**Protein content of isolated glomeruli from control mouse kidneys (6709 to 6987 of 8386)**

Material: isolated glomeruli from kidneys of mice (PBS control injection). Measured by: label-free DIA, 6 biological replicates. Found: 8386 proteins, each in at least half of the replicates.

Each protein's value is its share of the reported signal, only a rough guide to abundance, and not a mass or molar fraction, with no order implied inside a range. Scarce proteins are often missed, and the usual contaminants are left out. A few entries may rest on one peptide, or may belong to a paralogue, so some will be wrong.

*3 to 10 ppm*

| gene | protein name |
| --- | --- |
| 4930522L14Rik | RIKEN cDNA 4930522L14 gene |
| Aar2 | Protein AAR2 homolog |
| Abca8a | ABC-type organic anion transporter ABCA8A |
| Abhd17c | Alpha/beta hydrolase domain-containing protein 17C |
| Abitram | Protein Abitram |
| Abl1 | Tyrosine-protein kinase ABL1 |
| Abl2 | Tyrosine-protein kinase ABL2 |
| Acvr1 | Activin receptor type-1 |
| Adgra2 | Adhesion G protein-coupled receptor A2 |
| Adissp | Adipose-secreted signaling protein |
| Aida | Axin interactor, dorsalization-associated protein |
| Ankmy2 | Ankyrin repeat and MYND domain-containing protein 2 |
| Ankrd27 | Ankyrin repeat domain-containing protein 27 |
| Ankrd28 | Serine/threonine-protein phosphatase 6 regulatory ankyrin repeat subunit A |
| Ap1g2 | AP-1 complex subunit gamma-like 2 |
| Apaf1 | Apoptotic protease-activating factor 1 |
| Ar | Androgen receptor |
| Arhgef3 | Rho guanine nucleotide exchange factor 3 |
| Arl1 | ADP-ribosylation factor-like protein 1 |
| Art3 | Ecto-ADP-ribosyltransferase 3 |
| Atg16l1 | Autophagy-related protein 16-1 |
| Atn1 | Atrophin-1 |
| Atxn10 | Ataxin-10 |
| B9d2 | B9 domain-containing protein 2 |
| Birc3 | Baculoviral IAP repeat-containing protein 3 |
| C1galt1c1 | C1GALT1-specific chaperone 1 |
| Ca1 | Carbonic anhydrase 1 |
| Cachd1 | VWFA and cache domain-containing protein 1 |
| Cacnb2 | Voltage-dependent L-type calcium channel subunit beta-2 |
| Cacul1 | CDK2-associated and cullin domain-containing protein 1 |
| Carm1 | Histone-arginine methyltransferase CARM1 |
| Casp3 | Caspase-3 |
| Cblb | E3 ubiquitin-protein ligase CBL-B |
| Ccdc25 | Coiled-coil domain-containing protein 25 |
| Ccdc61 | Centrosomal protein CCDC61 |
| Ccnt1 | Cyclin-T1 |
| Ccpg1 | Cell cycle progression protein 1 |
| Cd93 | Complement component C1q receptor |
| Cdk16 | Cyclin-dependent kinase 16 |
| Cdk2ap1 | Cyclin-dependent kinase 2-associated protein 1 |
| Cdkal1 | Threonylcarbamoyladenosine tRNA methylthiotransferase |
| Cdkn2aipnl | CDKN2AIP N-terminal-like protein |
| Cenatac | Centrosomal AT-AC splicing factor |
| Cfap418 | Cilia- and flagella-associated protein 418 |
| Chac2 | Putative glutathione-specific gamma-glutamylcyclotransferase 2 |
| Chad | Chondroadherin |
| Clasrp | CLK4-associating serine/arginine rich protein |
| Clcn6 | H(+)/Cl(-) exchange transporter 6 |
| Cmtm3 | CKLF-like MARVEL transmembrane domain-containing protein 3 |
| Cnot10 | CCR4-NOT transcription complex subunit 10 |
| Coa8 | Cytochrome c oxidase assembly factor 8 |
| Coch | Cochlin |
| Cog2 | Conserved oligomeric Golgi complex subunit 2 |
| Col3a1 | Collagen alpha-1(III) chain |
| Commd7 | COMM domain-containing protein 7 |
| Cops5 | COP9 signalosome complex subunit 5 |
| Cops9 | COP9 signalosome complex subunit 9 |
| Crls1 | Cardiolipin synthase (CMP-forming) |
| Ct55 | Cancer/testis antigen 55 |
| Ctu2 | Cytoplasmic tRNA 2-thiolation protein 2 |
| Cwf19l1 | CWF19-like protein 1 |
| Cx3cl1 | Fractalkine |
| Cybb | NADPH oxidase 2 |
| Daxx | Death domain-associated protein 6 |
| Dchs1 | Protocadherin-16 |
| Dcp1b | mRNA-decapping enzyme 1B |
| Dcun1d3 | DCN1-like protein 3 |
| Ddhd2 | Triacylglycerol hydrolase DDHD2 |
| Ddx52 | Probable ATP-dependent RNA helicase DDX52 |
| Dennd11 | DENN domain-containing protein 11 |
| Dgkb | Diacylglycerol kinase beta |
| Dgkd | Diacylglycerol kinase delta |
| Dmac1 | Distal membrane-arm assembly complex protein 1 |
| Dnmbp | Dynamin-binding protein |
| Dscaml1 | Cell adhesion molecule DSCAML1 |
| Dtx2 | Probable E3 ubiquitin-protein ligase DTX2 |
| Dvl2 | Segment polarity protein dishevelled homolog DVL-2 |
| Dync2li1 | Cytoplasmic dynein 2 light intermediate chain 1 |
| Eif4enif1 | Eukaryotic translation initiation factor 4E transporter |
| Emg1 | Ribosomal RNA small subunit methyltransferase NEP1 |
| Enpp2 | Autotaxin |
| Ephb1 | Ephrin type-B receptor 1 |
| Esrp1 | Epithelial splicing regulatory protein 1 |
| Exosc7 | Exosome complex exonuclease RRP42 |
| F9 | Coagulation factor IX |
| Fam168b | Myelin-associated neurite-outgrowth inhibitor |
| Fastkd5 | FAST kinase domain-containing protein 5, mitochondrial |
| Fbxw17 | F-box domain-containing protein |
| Fhip2a | FHF complex subunit HOOK interacting protein 2A |
| Fibp | Acidic fibroblast growth factor intracellular-binding protein |
| Flrt2 | Leucine-rich repeat transmembrane protein FLRT2 |
| Fry | Protein furry homolog |
| Gap43 | Neuromodulin |
| Gbp6 | Guanylate-binding protein 6 |
| Gdpd5 | Glycerophosphodiester phosphodiesterase domain-containing protein 5 |
| Gga2 | ADP-ribosylation factor-binding protein GGA2 |
| Gkn1 | Gastrokine-1 |
| Gla | Alpha-galactosidase A |
| Gle1 | mRNA export factor GLE1 |
| Gmeb1 | Glucocorticoid modulatory element-binding protein 1 |
| Gpbp1l1 | Vasculin-like protein 1 |
| Gpc3 | Glypican-3 |
| Gpr107 | Protein GPR107 |
| Gprasp1 | G-protein coupled receptor-associated sorting protein 1 |
| Gtpbp2 | GTP-binding protein 2 |
| Gtpbp6 | Putative GTP-binding protein 6 |
| H2bc26/H2bu2 | Histone H2B type 3-B |
| Hamp | Hepcidin |
| Helz2 | 3'-5' exoribonuclease HELZ2 |
| Herpud1 | Homocysteine-responsive endoplasmic reticulum-resident ubiquitin-like domain member 1 protein |
| Hsd11b1 | 11-beta-hydroxysteroid dehydrogenase 1 |
| Ift46 | Intraflagellar transport protein 46 homolog |
| Ift81 | Intraflagellar transport protein 81 homolog |
| Igf2bp1 | Insulin-like growth factor 2 mRNA-binding protein 1 |
| Igkv1-110 | Ig-like domain-containing protein |
| Impa2 | Inositol monophosphatase 2 |
| Inpp4a | Inositol polyphosphate-4-phosphatase type I A |
| Ints2 | Integrator complex subunit 2 |
| Ip6k1 | Inositol hexakisphosphate kinase 1 |
| Iqgap3 | IQ motif-containing GTPase-activating protein 3 |
| Kansl1 | KAT8 regulatory NSL complex subunit 1 |
| Kat6b | Histone acetyltransferase KAT6B |
| Khdc4 | KH homology domain-containing protein 4 |
| Kiaa0513 | Uncharacterized protein KIAA0513 |
| Kiaa1328 | Protein hinderin |
| Lipe | Hormone-sensitive lipase |
| Lrp5 | Low-density lipoprotein receptor-related protein 5 |
| Lrrk2 | Leucine-rich repeat serine/threonine-protein kinase 2 |
| Lyar | Cell growth-regulating nucleolar protein |
| Lyst | Lysosomal-trafficking regulator |
| Mcmbp | Mini-chromosome maintenance complex-binding protein |
| Mdfic | MyoD family inhibitor domain-containing protein |
| Med14 | Mediator of RNA polymerase II transcription subunit 14 |
| Med17 | Mediator of RNA polymerase II transcription subunit 17 |
| Med30 | Mediator of RNA polymerase II transcription subunit 30 |
| Mef2c | Myocyte-specific enhancer factor 2C |
| Mettl3 | N(6)-adenosine-methyltransferase catalytic subunit METTL3 |
| Mga | MAX gene-associated protein |
| Mgat4a | Alpha-1,3-mannosyl-glycoprotein 4-beta-N-acetylglucosaminyltransferase A |
| MGI:3039614 | UPF0729 protein C18orf32 homolog |
| Mmrn1 | Multimerin-1 |
| Mpv17l | Mpv17-like protein |
| Msh6 | DNA mismatch repair protein Msh6 |
| Msl2 | E3 ubiquitin-protein ligase MSL2 |
| Msto1 | Protein misato homolog 1 |
| Mterf3 | Transcription termination factor 3, mitochondrial |
| Mtnd5 | NADH-ubiquinone oxidoreductase chain 5 |
| Mxra7 | Matrix-remodeling-associated protein 7 |
| Myo5a | Unconventional myosin-Va |
| Myo9a | Unconventional myosin-IXa |
| Nelfcd | Negative elongation factor D |
| Nfatc4 | Nuclear factor of activated T-cells, cytoplasmic 4 |
| Nherf4 | Na(+)/H(+) exchange regulatory cofactor NHE-RF4 |
| Nme7 | Nucleoside diphosphate kinase homolog 7 |
| Nrg1 | Neuregulin 1 |
| Nudt16l1 | Tudor-interacting repair regulator protein |
| Nup42 | Nucleoporin NUP42 |
| Oga | Protein O-GlcNAcase |
| P01804 | Ig heavy chain V-III region HPC76 |
| P18527 | Ig heavy chain V region 914 |
| Parvb | Beta-parvin |
| Pde6d | Retinal rod rhodopsin-sensitive cGMP 3',5'-cyclic phosphodiesterase subunit delta |
| Pdss2 | All trans-polyprenyl-diphosphate synthase PDSS2 |
| Pgghg | Protein-glucosylgalactosylhydroxylysine glucosidase |
| Phka2 | Phosphorylase b kinase regulatory subunit alpha, liver isoform |
| Pkhd1 | Fibrocystin |
| Plekha3 | Pleckstrin homology domain-containing family A member 3 |
| Pnpla7 | Patatin-like phospholipase domain-containing protein 7 |
| Pold2 | DNA polymerase delta subunit 2 |
| Polr1a | DNA-directed RNA polymerase I subunit RPA1 |
| Ppcdc | Phosphopantothenoylcysteine decarboxylase |
| Ppil2 | RING-type E3 ubiquitin-protein ligase PPIL2 |
| Ppip5k2 | Inositol hexakisphosphate and diphosphoinositol-pentakisphosphate kinase 2 |
| Prap1 | Proline-rich acidic protein 1 |
| Prcc | Papillary Renal Cell carcinoma (Translocation-associated) |
| Prkd1 | Serine/threonine-protein kinase D1 |
| Prob1 | DUF4585 domain-containing protein |
| Prpf38b | Pre-mRNA-splicing factor 38B |
| Prph | Peripherin |
| Ptpn22 | Tyrosine-protein phosphatase non-receptor type 22 |
| Pwwp3a | PWWP domain-containing DNA repair factor 3A |
| Qtrt2 | Queuine tRNA-ribosyltransferase accessory subunit 2 |
| Rab2b | Ras-related protein Rab-2B |
| Ranbp9 | Ran-binding protein 9 |
| Rap1gap | Rap1 GTPase-activating protein 1 |
| Rap1gap2 | Rap1 GTPase-activating protein 2 |
| Rasa2 | Ras GTPase-activating protein 2 |
| Rasl11a | Ras-like protein family member 11A |
| Rassf10 | Ras association domain-containing protein 10 |
| Reg1 | Lithostathine-1 |
| Rgs12 | Regulator of G-protein signaling 12 |
| Rhoj | Rho-related GTP-binding protein RhoJ |
| Rhox2h | Reproductive homeobox 2H |
| Rhpn2 | Rhophilin-2 |
| Riok1 | Serine/threonine-protein kinase RIO1 |
| Riox2 | Ribosomal oxygenase 2 |
| Ripk1 | Receptor-interacting serine/threonine-protein kinase 1 |
| Rmnd5a | E3 ubiquitin-protein ligase RMND5A |
| Rnls | Renalase |
| Rnpc3 | RNA-binding region-containing protein 3 |
| Ropn1l | Ropporin-1-like protein |
| Rptor | Regulatory-associated protein of mTOR |
| Rsbn1 | Lysine-specific demethylase 9 |
| Rsrc2 | Arginine/serine-rich coiled-coil protein 2 |
| Rusc1 | AP-4 complex accessory subunit RUSC1 |
| Samd4b | Protein Smaug homolog 2 |
| Sat2 | Thialysine N-epsilon-acetyltransferase |
| Saysd1 | SAYSvFN domain-containing protein 1 |
| Serpine1 | Plasminogen activator inhibitor 1 |
| Serpini1 | Neuroserpin |
| Sfrp2 | Secreted frizzled-related protein 2 |
| Sh3pxd2b | SH3 and PX domain-containing protein 2B |
| Shtn1 | Shootin-1 |
| Slc25a23 | Mitochondrial adenyl nucleotide antiporter SLC25A23 |
| Slc25a25 | Mitochondrial adenyl nucleotide antiporter SLC25A25 |
| Slc28a1 | Sodium/nucleoside cotransporter 1 |
| Slc38a9 | Neutral amino acid transporter 9 |
| Slco3a1 | Solute carrier organic anion transporter family member 3A1 |
| Smg5 | Nonsense-mediated mRNA decay factor SMG5 |
| Smg8 | Nonsense-mediated mRNA decay factor SMG8 |
| Smurf2 | E3 ubiquitin-protein ligase SMURF2 |
| Spink12 | Serine protease inhibitor Kazal-type 12 |
| Spon1 | Spondin-1 |
| Spp1 | Osteopontin |
| Spsb2 | SPRY domain-containing SOCS box protein 2 |
| Srr | Serine racemase |
| Ssbp2/Ssbp3 | Single-stranded DNA-binding protein 2 |
| Stk11 | Serine/threonine-protein kinase STK11 |
| Surf2 | Surfeit locus protein 2 |
| Svs1 | Amine oxidase |
| Svs4 | Seminal vesicle secretory protein 4 |
| Svs5 | Seminal vesicle secretory protein 5 |
| Szrd1 | SUZ RNA-binding domain-containing |
| Taf13 | Transcription initiation factor TFIID subunit 13 |
| Tbl1xr1 | F-box-like/WD repeat-containing protein TBL1XR1 |
| Tcf20 | Transcription factor 20 |
| Tdp2 | Tyrosyl-DNA phosphodiesterase 2 |
| Tent2 | Poly(A) RNA polymerase GLD2 |
| Tgfbrap1 | Transforming growth factor-beta receptor-associated protein 1 |
| Thbs2 | Thrombospondin-2 |
| Tma7 | Translation machinery-associated protein 7 |
| Tmc8 | Transmembrane channel-like protein 8 |
| Tmed2 | Transmembrane emp24 domain-containing protein 2 |
| Tmem134 | Transmembrane protein 134 |
| Tmem175 | Endosomal/lysosomal proton channel TMEM175 |
| Tnip2 | TNFAIP3-interacting protein 2 |
| Tnpo2 | Transportin-2 |
| Tomm40l | Mitochondrial import receptor subunit TOM40B |
| Tor4a | Torsin-4A |
| Trafd1 | TRAF-type zinc finger domain-containing protein 1 |
| Tram1 | Translocating chain-associated membrane protein 1 |
| Trmt5 | tRNA (guanine(37)-N(1))-methyltransferase |
| Trps1 | Zinc finger transcription factor Trps1 |
| Trpt1 | tRNA 2'-phosphotransferase 1 |
| Tsku | Tsukushi |
| Tspan33 | Tetraspanin-33 |
| Tspan7 | Tetraspanin-7 |
| Ttc19 | Tetratricopeptide repeat protein 19, mitochondrial |
| Txndc11 | Thioredoxin domain-containing protein 11 |
| Ubac1 | Ubiquitin-associated domain-containing protein 1 |
| Ubash3b | Ubiquitin-associated and SH3 domain-containing protein B |
| Ugt8 | 2-hydroxyacylsphingosine 1-beta-galactosyltransferase |
| Uvrag | UV radiation resistance-associated protein |
| Vps37b | Vacuolar protein sorting-associated protein 37B |
| Vstm4 | V-set and transmembrane domain-containing protein 4 |
| Wipi1 | WD repeat domain phosphoinositide-interacting protein 1 |
| Zbtb7b | Zinc finger and BTB domain-containing protein 7B |
| Zcchc17 | Zinc finger CCHC domain-containing protein 17 |
| Zdhhc17 | Palmitoyltransferase ZDHHC17 |
| Zfp37 | Zinc finger protein 37 |
| Zfp617 | Zfp617 protein |
| Zfp777 | Zinc finger protein 777 |
| Zmym3 | Zinc finger MYM-type protein 3 |
| Znf219 | Zinc finger protein 219 |
| Znf462 | Zinc finger protein 462 |
| Znf609 | Zinc finger protein 609 |
| Znf691 | Zinc finger protein 691 |
| Znrf1 | E3 ubiquitin-protein ligase ZNRF1 |
| Zscan21 | Zinc finger and SCAN domain-containing protein 21 |